Title: Homo sapiens PKIA, cAMP-dependent protein kinase inhibitor alpha

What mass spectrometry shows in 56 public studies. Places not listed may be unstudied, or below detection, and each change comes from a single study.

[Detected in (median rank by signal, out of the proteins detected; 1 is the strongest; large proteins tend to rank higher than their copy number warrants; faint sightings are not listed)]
  iPSC-derived dopaminergic neurons [#1200 of 8800 (1 study)]
  skeletal muscle fibers [#1000 of 3200 (1 study)]
  melanoma tumor [#960 of 2700 (1 study)]
  type 1 skeletal muscle fibers [#820 of 1900 (1 study)]
  neurons [#1500 of 5800 (1 study)]
  motor cortex [#1100 of 3000 (1 study)]
  telencephalic organoids [#1700 of 5900 (1 study)]
  type 2 skeletal muscle fibers [#990 of 1900 (1 study)]
  pluripotent stem cell-derived neurons [#1500 of 4100 (1 study)]
  cortical neurons [#1100 of 2200 (1 study)]
  skeletal muscle [#1200 of 2300 (6 studies, 1000 to 2000)]
  double-positive cells [#2000 of 5800 (1 study)]
  left ventricle myocardium [#1500 of 2700 (1 study)]
  soleus muscle [#2300 of 5800 (1 study)]
  neural progenitor cells [#2400 of 5700 (1 study)]
  right ventricle myocardium [#1700 of 2600 (1 study)]
  brain [#2100 of 3800 (1 study)]
  muscle-tendon tissue [#1900 of 3000 (1 study)]
  left ventricle [#2600 of 5000 (3 studies, 1600 to 4100)]
  stem cell-derived islets [#2700 of 4700 (1 study)]
  induced neurons [#3300 of 6500 (2 studies, 1700 to 4800)]
  cardiac organoids [#3300 of 6600 (1 study)]
  hippocampus [#2600 of 4100 (1 study)]
  occipital cortex [#2600 of 3800 (1 study)]
  RPE-1 cells [#3000 of 4600 (1 study)]
  SK-N-BE(2)-C cells [#3100 of 4700 (1 study)]
  right atrium [#3300 of 5200 (2 studies, 3200 to 3300)]
  cerebral organoids [#3600 of 6100 (3 studies, 2800 to 4200)]
  NB1 cells [#4000 of 6700 (1 study)]
  left atrium [#3600 of 5300 (1 study)]
  HUVEC [#4100 of 6500 (1 study)]
  iPSC-derived neuronal cells [#4800 of 7600 (1 study)]
  umbilical vein endothelial cells [#4600 of 6700 (1 study)]
  iPSC-derived neural cells [#5400 of 8300 (1 study)]
  lymphoma cell lines [#6300 of 9100 (1 study)]

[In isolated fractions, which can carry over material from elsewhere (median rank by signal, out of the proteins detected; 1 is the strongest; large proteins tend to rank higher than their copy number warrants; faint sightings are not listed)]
  iPSC-derived motor neurons, synaptosomes [#760 of 3300 (1 study)]
  hippocampus, lysis buffer extract [#1100 of 4300 (1 study)]

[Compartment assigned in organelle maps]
  cytosol, including cytoskeleton [U251 cells]
  cytosol [HEK293 cells]

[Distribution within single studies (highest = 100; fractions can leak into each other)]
  SK-BR-3 cells 100, MCF7 cells 22, BT-549 cells 22, LCC2 cells 12, down to HCC1569 cells 5
  HCC1419 cells 100, MCF7 cells 66, MDA-MB-157 cells 14, HCC38 cells 12, down to HCC1143 cells 8
  MOLT-14 cells 100, MOLT-17 cells 87, BE-13 cells 86, Kasumi-9 cells 81, down to REH cells 4
  SK-N-AS cells 100, Jurkat cells 10, HEK293T cells 7

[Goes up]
  neurons vs neural progenitor cells, in cortical neurons differentiated from human induced pluripotent stem cells vs neural progenitor cells differentiated from human induced pluripotent stem cells: 3.3× (n=6)
  cortical organoids (IDMA medium) vs undifferentiated iPSCs, in 10-week cortical organoids differentiated from human induced pluripotent stem cells vs human induced pluripotent stem cells (UCLiOO017-A-1 line): quantified only in IDMA organoid (n=3)
  14 days of differentiation (PBS) vs undifferentiated, in human neural stem cells differentiated in culture for 14 days vs human neural stem cells in culture: quantified only in PBS (n=3)
  embryoid body differentiation vs undifferentiated stem cells, in embryoid bodies differentiated from human H9 embryonic stem cells vs human H9 embryonic stem cells: 1.4× (n=3)
  Ngn2-induced neurons (18 days) vs hiPSCs, in human hiPSC-derived Ngn2-induced neurons vs human hiPSCs: 6.8× (n=2)
  erdafitinib-resistant vs parental, in human JMSU1 bladder cancer cells: 2.8× (n=3)
  activation for 18 h vs unstimulated, in human Jurkat T cells: 2.4× (n=3)
  differentiation day 4 (96 h) vs proliferating myoblasts (day -1), in immortalized human KM155C25 skeletal muscle satellite cells: 1.4× (n=3)
  day 15 of differentiation vs day 0, wild type, in human LUHMES cells differentiated towards neurons in culture: quantified only in WT day 15 (n=3)
  differentiated vs undifferentiated, wild type, in human SH-SY5Y neuroblastoma cells: 3.7× (n=3)
  MPP8 knockout vs non-targeting control, in human SK-N-BE2 neuroblastoma cells expressing Cas9: quantified only in MPP8 knockout (n=3)
  day 90 vs day 60, in intact dorsal forebrain-enriched telencephalic organoids grown from human H9 embryonic stem cells: 1.4× (n=3)

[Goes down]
  MLN4924 vs DMSO in cysteine-free medium, in human HEK293T cells: 2.4× (n=4)
  simvastatin (25 µM, 48 h) vs vehicle control, in human HepG2 cells: quantified only in control (n=3, technical repeats)
  ALKAL2 with lorlatinib vs ALKAL2 alone, 24 h, in human NB1 neuroblastoma cells: 1.5× (n=2)
  10-fold excess cysteine vs complete medium (24 h), in human SKBR3 cells: 1.9× (n=3)

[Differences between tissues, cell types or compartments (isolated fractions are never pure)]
  membrane/organelle fraction vs cytosol, resting cells, in Homo sapiens CD4+ T cells: 5.7× lower (n=3)
  left atrium vs left ventricle, in human heart tissue biopsies from patients undergoing mitral valve surgery: 2.6× lower (n=3)
  hSYN1::dTomato+ neurons vs SOX2::EGFP+ progenitors at day 40, in Homo sapiens: 1.8× higher (n=3)
  hSYN1::dTomato+ neurons vs SOX2::EGFP+ progenitors at day 60, in Homo sapiens: 2.4× higher (n=3)
  hSYN1::dTomato+ neurons vs SOX2::EGFP+ progenitors at day 90, in Homo sapiens: 2.3× higher (n=3)
  hSYN1::dTomato+ neurons vs SOX2::EGFP+ progenitors at day 120, in Homo sapiens: 2.8× higher (n=3)